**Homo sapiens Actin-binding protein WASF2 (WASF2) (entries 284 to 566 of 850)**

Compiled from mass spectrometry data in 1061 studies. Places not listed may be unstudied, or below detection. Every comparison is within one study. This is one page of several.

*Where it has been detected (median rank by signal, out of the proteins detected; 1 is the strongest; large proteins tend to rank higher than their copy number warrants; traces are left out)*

HUVEC: #2100 of 6300 (6 studies, 990 to 2800)
SW1990 cells: #2300 of 7000 (1 study)
SNU-C5 cells (Homo sapiens with Escherichia coli): #2600 of 9100 (1 study)
GP2d cells: #2100 of 6200 (1 study)
RC-K8 cells: #2400 of 7800 (1 study)
PANC-1 and stellate cell co-culture: #1300 of 2200 (1 study)
urothelial cells: #2400 of 7500 (1 study)
metastatic tumor: #1200 of 2100 (1 study)
BT-549 cells: #2300 of 7000 (3 studies, 1800 to 2800)
HUVEC-CS cells: #2100 of 5900 (1 study)
SNU-C5 cells: #2400 of 8000 (1 study)
stem cell-derived cardiomyocyte aggregates: #1700 of 4000 (1 study)
THP-1 cells: #1900 of 4600 (18 studies, middle half 1500 to 2200)
MAST109 cells: #2600 of 8700 (1 study)
RCC4 cells: #2200 of 6300 (1 study)
MCF7 and T47D cells: #2400 of 7400 (1 study)
UMRC-2 cells: #1300 of 2400 (1 study)
limbal epithelial stem cells: #1800 of 4100 (1 study)
BJ fibroblasts: #1400 of 2500 (1 study)
gingival crevicular fluid (Homo sapiens with microbial community): #1400 of 2500 (1 study)
differentiated neural progenitor cells: #2100 of 5900 (1 study)
activated CD4+ T cells: #1600 of 3400 (1 study)
LS180 cells: #2900 of 11000 (1 study)
synovial fibroblasts: #1800 of 4100 (2 studies, 990 to 2500)
keratinocytes: #1800 of 4100 (6 studies, 1400 to 2300)
U-87 MG cells: #2400 of 7400 (3 studies, 1200 to 2900)
Patu-T cells: #1500 of 2800 (1 study)
HAP1 cells: #2400 of 7100 (10 studies, middle half 1900 to 3000)
HBLAK cells: #1400 of 2400 (1 study)
colon mucosa: #1700 of 3700 (4 studies, 1400 to 3300)
EGI-1 cells: #2100 of 5800 (1 study)
Ramos cells: #2100 of 5500 (4 studies, 1900 to 2500)
CD34+ bone marrow cells: #1800 of 4100 (1 study)
KM12 cells: #2100 of 5500 (2 studies, 1500 to 2600)
lung microvascular endothelial cells: #1900 of 4600 (1 study)
fibroblasts (Homo sapiens with human cytomegalovirus): #2300 of 6600 (1 study)
GAMG cells: #2400 of 7400 (1 study)
IMR-90 cells: #2400 of 7500 (1 study)
osteosarcoma cells: #2400 of 7100 (1 study)
A549 cells (Homo sapiens with Severe acute respiratory syndrome coronavirus 2): #1900 of 4500 (3 studies, 1900 to 2400)
aortic valve: #1800 of 3800 (1 study)
bone marrow mesenchymal stem cells: #2100 of 5500 (2 studies, 1800 to 2400)
MCF-7 cells: #2300 of 6400 (19 studies, middle half 1800 to 2600)
myoblasts: #1500 of 2700 (2 studies, 1200 to 1700)
HLE-B3 cells: #1900 of 4600 (1 study)
bile duct: #1900 of 4600 (1 study)
MV4-11 cells: #2300 of 6300 (6 studies, 1900 to 2900)
GSC456 glioblastoma stem cells: #2400 of 7000 (1 study)
DU145 cells: #2300 of 6200 (2 studies, 2000 to 2500)
RKO cells: #2200 of 5600 (8 studies, middle half 1800 to 2500)
SH-SY5Y cells: #2600 of 8000 (10 studies, middle half 2200 to 2800)
endothelial cells: #1900 of 4300 (1 study)
SW620 cells: #2400 of 6800 (3 studies, 1500 to 2500)
kidney: #1700 of 3600 (6 studies, 1400 to 2500)
HL-60 cells: #1800 of 3700 (2 studies, 1300 to 2200)
bone marrow mesenchymal progenitor cells: #1700 of 3500 (1 study)
fibroblasts (Homo sapiens with Human betaherpesvirus 5): #2400 of 6900 (1 study)
myoblasts (Homo sapiens with Zika virus): #1700 of 3300 (1 study)
H4 cells: #2100 of 5100 (1 study)
thyroid gland: #1900 of 4100 (2 studies, 1500 to 2300)
SK-BR-3 cells: #2200 of 5600 (3 studies, 880 to 2700)
high-grade glioma: #1700 of 3500 (2 studies, 1400 to 2000)
NCI-H2030 cells: #2200 of 5600 (2 studies, 2100 to 2300)
MDA-MB-231 cells: #2100 of 5100 (27 studies, middle half 1800 to 2500)
MCF10A cells: #2300 of 6300 (7 studies, 1300 to 3200)
vertebra: #2200 of 5700 (1 study)
cardiac fibroblasts: #1800 of 3900 (1 study)
sputum: #1300 of 1800 (1 study)
differentiated neurons: #1700 of 3200 (1 study)
EBC-1 cells: #2100 of 5000 (2 studies, 1400 to 2800)
K029A cells: #2400 of 6600 (1 study)
JeKo-1 cells: #2200 of 5500 (1 study)
N/TERT-1 keratinocytes: #2500 of 6900 (1 study)
UM-UC-3 cells: #1900 of 4100 (2 studies, 1200 to 2700)
lymph node: #1300 of 2000 (1 study)
honeycomb cyst airway: #1800 of 3500 (1 study)
HCT116 cells: #2300 of 6000 (25 studies, middle half 2100 to 2600)
iPSC-derived retinal pigment epithelium: #2600 of 7600 (1 study)
UPMM2 cells: #1600 of 3000 (1 study)
tumor interstitial fluid: #1400 of 2200 (1 study)
WI-38 cells: #1500 of 2500 (1 study)
NCI-H1568 cells: #2500 of 7200 (1 study)
U937 cells: #2200 of 5400 (6 studies, 1800 to 2800)
induced pluripotent stem cells: #2600 of 7700 (15 studies, middle half 2300 to 3500)
ME-1 cells: #2300 of 5800 (1 study)
A549-ACE2 cells (Homo sapiens with Severe acute respiratory syndrome coronavirus 2): #2300 of 5700 (3 studies, 1300 to 3200)
ascending colon: #1400 of 2300 (1 study)
PSN1 cells: #2900 of 8900 (1 study)
iPSC-derived midbrain progenitor cells: #2500 of 6700 (1 study)
SD-1 cells: #2300 of 5700 (1 study)
NCI-H1975 cells: #2300 of 5500 (2 studies, 2100 to 2500)
bone marrow mesenchymal stromal cells: #2100 of 4800 (2 studies, 1700 to 2600)
HPAC cells: #2400 of 6100 (1 study)
NCI-H660 cells: #3000 of 9500 (1 study)
Panc 10.05 cells: #2300 of 5500 (1 study)
SUM159PT cells: #2300 of 5600 (5 studies, 1000 to 3200)
SK-MEL-2 cells: #2500 of 6600 (1 study)
A549-hACE2 cells (Homo sapiens with Severe acute respiratory syndrome coronavirus 2): #2500 of 6700 (1 study)
AML cells: #2400 of 5800 (4 studies, 970 to 3100)
A549-hACE2 cells: #2500 of 6700 (1 study)
amnion: #1400 of 2100 (1 study)
iPSC-derived astrocytes: #2600 of 6800 (4 studies, 1200 to 3700)
kidney tubulointerstitium: #2600 of 6800 (1 study)
pericytes: #2500 of 6500 (1 study)
PLB-985 cells: #2400 of 5900 (1 study)
HSB-2 cells: #1800 of 3300 (1 study)
Calu-3 cells (Homo sapiens with Severe acute respiratory syndrome coronavirus 2): #2700 of 7400 (4 studies, 2500 to 3100)
A549 cells: #2500 of 6400 (23 studies, middle half 2000 to 3000)
Capan-2 cells: #2200 of 4900 (1 study)
OCI-AML2 cells: #2300 of 5200 (2 studies, 2100 to 2400)
Caco-2 cells: #2300 of 5200 (5 studies, 1800 to 2500)
internal thoracic artery endothelial cells: #1700 of 3000 (1 study)
ES-2 cells: #2200 of 4800 (1 study)
OCI cells: #1700 of 2900 (1 study)
umbilical vein endothelial cells: #2400 of 5600 (4 studies, 1000 to 2800)
iPS cells: #2700 of 7100 (2 studies, 2600 to 2700)
NCI-H838 cells: #1800 of 3100 (1 study)
Huh7 cells (Homo sapiens with Severe acute respiratory syndrome coronavirus 2): #2400 of 5900 (2 studies, 1400 to 3500)
HEL92.1.7 cells: #2400 of 5800 (1 study)
bone marrow leukemic blasts: #1500 of 2200 (1 study)
Caco-2 cells (Homo sapiens with Severe acute respiratory syndrome coronavirus 2): #2300 of 5100 (4 studies, 1800 to 2800)
DKFZ-BT40 cells: #2400 of 5600 (1 study)
lung adenocarcinoma cells: #2700 of 7100 (2 studies, 2600 to 2800)
ECRF24 cells: #1800 of 3300 (1 study)
NCI-H292 cells: #2500 of 6000 (1 study)
BT12 cells: #1600 of 2400 (1 study)
HEK293T cells: #2500 of 6300 (27 studies, middle half 2100 to 3200)
SK-MEL-147 cells: #2900 of 8000 (1 study)
epidermis of skin equivalent: #1900 of 3700 (1 study)
CHLA-266 cells: #1700 of 2700 (1 study)
A-498 cells: #2400 of 5300 (2 studies, 2200 to 2600)
pancreatic duct-like organoids: #2300 of 5200 (2 studies, 1800 to 2800)
A549-ACE2 cells: #2400 of 5700 (3 studies, 1400 to 3300)
HPB-ALL cells: #1800 of 3200 (1 study)
valve interstitial cells: #2800 of 7600 (1 study)
rectal cancer: #2100 of 4000 (1 study)
Calu-3 cells: #2800 of 7400 (2 studies, 2500 to 3100)
trophectoderm-like cells: #3000 of 8600 (1 study)
UPMM3 cells: #1800 of 3200 (1 study)
H460 cells: #2600 of 6500 (1 study)
occipital artery: #2100 of 4200 (1 study)
NB1 cells: #3000 of 8300 (2 studies)
UT-7 cells: #2500 of 5900 (1 study)
HPAF-II cells: #2300 of 4900 (1 study)
ileum: #2000 of 3500 (1 study)
RPE1 cells: #2000 of 3800 (4 studies, 1700 to 2400)
podocytes: #1700 of 2700 (2 studies, 1500 to 1900)
HEK293 cells: #2800 of 7100 (31 studies, middle half 2200 to 3400)
AGS cells: #2400 of 5300 (3 studies, 2300 to 2900)
pelvis bone marrow: #2400 of 5500 (1 study)
pancreatic tumor epithelium: #1900 of 3200 (1 study)
PEER cells: #1900 of 3400 (1 study)
perirhinal cortex: #2300 of 4900 (1 study)
coronary artery smooth muscle cells: #2000 of 3600 (2 studies, 1900 to 2100)
RERF-LC-KJ cells: #1900 of 3300 (1 study)
alveolar type 2 epithelial cells: #1700 of 2600 (1 study)
brown adipocytes: #1800 of 3100 (1 study)
Ewing sarcoma xenograft tumors (Homo sapiens with Mus musculus): #2500 of 5600 (1 study)
OPM-2 cells: #3000 of 8100 (1 study)
skin-derived mast cells: #2100 of 4100 (1 study)
OCI-AML5 cells: #2600 of 5900 (1 study)
LS174T cells: #2600 of 6000 (1 study)
KM12L4a cells: #2500 of 5600 (1 study)
DLD-1 cells: #2300 of 4600 (7 studies, 1200 to 3200)
A549 cells (Homo sapiens with Influenza A virus): #2800 of 7100 (4 studies, 2200 to 3000)
interventricular septum: #2500 of 5400 (1 study)
adipose-derived stem cells: #1900 of 3100 (1 study)
olfactory neuroepithelial cells: #1800 of 2900 (1 study)
iPSC-derived cardiomyocytes: #2700 of 6400 (4 studies, 2400 to 3700)
trophoblast stem cells: #2400 of 5200 (2 studies)
kidney organoids: #2100 of 3800 (2 studies, 1900 to 2300)
olfactory mucosa: #2000 of 3300 (1 study)
KG-1 cells: #2600 of 6000 (1 study)
SW480 cells: #2800 of 6900 (7 studies, 1700 to 3000)
EOL-1 cells: #2600 of 5900 (1 study)
HBEC3-KT cells: #2300 of 4600 (1 study)
MUTZ-3 cells: #2200 of 4200 (1 study)
heart left ventricle: #2800 of 6800 (2 studies, 2700 to 2900)
Merkel cell carcinoma xenograft tumor (Homo sapiens with Mus musculus): #3500 of 11000 (1 study)
A549-ACE2 cells (Homo sapiens with Severe acute respiratory syndrome-related coronavirus): #2600 of 5700 (1 study)
left ventricle myocardium: #1800 of 2800 (1 study)
Caki-2 cells: #2000 of 3300 (1 study)
Huh7 cells: #3000 of 7500 (8 studies, middle half 2600 to 3300)
T47D cells: #2500 of 5200 (6 studies, 1800 to 3100)
OE19 cells: #2000 of 3200 (1 study)
monocytes (Homo sapiens with Zika virus): #1800 of 2800 (1 study)
T-REx-293 cells: #2900 of 7100 (2 studies, 2600 to 3200)
3D bone model: #2000 of 3300 (1 study)
A1847 cells: #2300 of 4400 (1 study)
LOUCY cells: #2100 of 3600 (1 study)
CA1 region of hippocampus: #2500 of 5300 (1 study)
liver: #2400 of 4800 (14 studies, middle half 2100 to 3200)
placental villi: #2000 of 3200 (1 study)
A549 cells (Homo sapiens with Human adenovirus C serotype 5): #2600 of 5600 (1 study)
NB4 cells: #2400 of 4900 (2 studies, 1800 to 3100)
MIA PaCa-2 cells: #2700 of 6100 (9 studies, middle half 2600 to 3000)
SK-HEP-1 cells: #2100 of 3600 (1 study)
A375 cells: #2700 of 6100 (11 studies, middle half 2400 to 3200)
telencephalic organoids: #2700 of 5900 (1 study)
ALL-SIL cells: #2000 of 3300 (1 study)
MDA-MB-468 cells: #2800 of 6200 (4 studies, 2100 to 3000)
CCRF-CEM cells: #2100 of 3600 (1 study)
SKM-1 cells: #2700 of 6000 (1 study)
cultured breast cell line: #2900 of 6900 (1 study)
hippocampus: #2400 of 4700 (2 studies, 2300 to 2600)
HPNE cells: #2500 of 4900 (1 study)
HepG2 cells: #3000 of 7000 (16 studies, middle half 2300 to 3300)
iPSC-derived cardioids: #2400 of 4600 (1 study)
KGN cells: #2300 of 4100 (3 studies, 2100 to 2300)
OCI-AML3 cells: #2300 of 4300 (3 studies, 2000 to 2400)
HK-2 cells: #2400 of 4600 (2 studies, 2200 to 2600)
embryonic stem cells: #3200 of 8100 (4 studies, 2100 to 4100)
HFFF-TERT fibroblasts (Homo sapiens with human cytomegalovirus): #2700 of 5800 (1 study)
vertebra bone marrow: #2600 of 5400 (1 study)
brain organoids (Homo sapiens with Oropouche virus): #2600 of 5200 (1 study)
frontal cortex: #2700 of 5500 (2 studies, 2400 to 2900)
proximal tubular epithelial cells: #2900 of 6400 (1 study)
HFF-1 cells (Homo sapiens with Human betaherpesvirus 5): #2600 of 5100 (1 study)
HMC3 cells: #3200 of 8100 (2 studies, 3200 to 3300)
ERα-CALUX cells: #2500 of 4700 (1 study)
MEG-01 cells: #3100 of 7300 (2 studies, 2800 to 3400)
neural stem cells: #3300 of 8400 (2 studies, 2700 to 4000)
Mono-Mac-6 cells: #2800 of 6000 (1 study)
OE33 cells: #2700 of 5500 (1 study)
Kasumi-1 cells: #2400 of 4500 (3 studies, 1300 to 2700)
KARPAS-45 cells: #2100 of 3400 (1 study)
tumor pericytes: #2700 of 5600 (1 study)
TT cells: #3300 of 8100 (1 study)
cancer-associated fibroblasts: #3000 of 6700 (2 studies, 2500 to 3600)
THP-1 cells (Homo sapiens with Semliki Forest virus): #2600 of 4900 (1 study)
UPMD2 cells: #2100 of 3200 (1 study)
cerebral cortex: #2800 of 5600 (3 studies, 1700 to 3300)
NIH:OVCAR-3 cells: #2600 of 4900 (1 study)
NCI-H1650 cells: #2200 of 3300 (1 study)
Hs 578T cells: #2800 of 5600 (2 studies, 2700 to 2900)
stem cell-derived cerebral organoids: #2800 of 5600 (1 study)
renal proximal tubular epithelial cells (Homo sapiens with BK polyomavirus): #3200 of 7500 (1 study)
midbrain organoids: #3000 of 6300 (1 study)
placental villi (Homo sapiens with Zika virus): #2100 of 3200 (1 study)
adrenal gland: #3100 of 6900 (2 studies, 2400 to 3800)
renal proximal tubular epithelial cells: #3200 of 7500 (1 study)
WM239A cells: #3200 of 7200 (1 study)
SIG-M5 cells: #2900 of 5800 (1 study)
TEX cells: #3100 of 6800 (1 study)
SCC13 cells: #2500 of 4400 (1 study)
LNCaP cells: #3000 of 6300 (4 studies, 2300 to 3700)
temporal artery: #2400 of 4200 (1 study)
A549 cells (Homo sapiens with Influenza B virus): #2800 of 5300 (1 study)
testis: #2900 of 5700 (1 study)
HK-2 cells (Homo sapiens with Severe acute respiratory syndrome coronavirus 2): #2500 of 4300 (1 study)
MDA-MB-231-LM2 cells: #2800 of 5600 (1 study)
meibomian gland carcinoma cells: #2300 of 3800 (1 study)
hESC-derived organoids: #3200 of 7200 (1 study)
right atrium: #2800 of 5200 (2 studies)
Ewing sarcoma cells: #3300 of 7300 (1 study)
ACHN cells: #2200 of 3400 (1 study)
entorhinal cortex: #2700 of 4800 (1 study)
iPSC-derived myoblasts: #2900 of 5700 (1 study)
OECM-1 cells: #3100 of 6700 (1 study)
Caki-1 cells: #2200 of 3400 (1 study)
pluripotent stem cells: #2900 of 5600 (1 study)
SW480 and SW620 cells: #2300 of 3700 (1 study)
SET-2 cells: #3000 of 5900 (1 study)
peripheral blood leukocytes: #2500 of 4100 (1 study)
A673 cells: #3000 of 5900 (2 studies, 2700 to 3200)
femoral artery: #2300 of 3600 (1 study)
293T cells (Homo sapiens with Severe acute respiratory syndrome coronavirus 2): #3400 of 7600 (1 study)
P12-ICHIKAWA cells: #2200 of 3300 (1 study)
liver spheroids: #3000 of 5900 (1 study)
22Rv1 cells: #2900 of 5600 (6 studies, 770 to 3800)
KG-1a cells: #3000 of 6000 (1 study)
MelJuSo cells: #3200 of 6700 (1 study)
skeletal muscle myotubes: #2300 of 3400 (2 studies, 2200 to 2300)
cortical organoids: #2700 of 4900 (2 studies, 2600 to 2800)
induced hepatocytes: #3000 of 5900 (1 study)
451Lu cells: #2500 of 4000 (1 study)
paraganglioma: #2300 of 3500 (1 study)
left atrium: #2900 of 5300 (1 study)
sperm: #2800 of 5000 (1 study)
SU.86.86 cells: #3500 of 7900 (1 study)
RPTEC/TERT1 cells: #2500 of 4000 (1 study)
293T cells: #3500 of 7600 (1 study)
skull bone marrow: #2600 of 4300 (1 study)